**INPP5B Phosphoinositide 5-phosphatase, Gallus gallus [A0A1D5PXF3]**

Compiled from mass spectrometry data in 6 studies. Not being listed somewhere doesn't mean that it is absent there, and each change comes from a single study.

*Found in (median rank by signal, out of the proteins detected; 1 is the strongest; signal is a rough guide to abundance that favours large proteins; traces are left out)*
- DT40 cells | rank 1600 of 5100 (2 studies, 1000 to 2200)
- bursa of Fabricius (Gallus gallus with Reticuloendotheliosis virus) | rank 2700 of 5600 (1 study)
- liver | rank 2700 of 5300 (1 study)
- midbrain | rank 3700 of 5800 (1 study)

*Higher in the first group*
- day 15 vs day 1 of chondrogenic culture — chondrogenic micromass cultures from chicken embryonic limb bud chondroprogenitor cells — 2-fold (n=3)
- day 6 vs day 1 of chondrogenic culture — chondrogenic micromass cultures from chicken embryonic limb bud chondroprogenitor cells — 1.8-fold (n=3)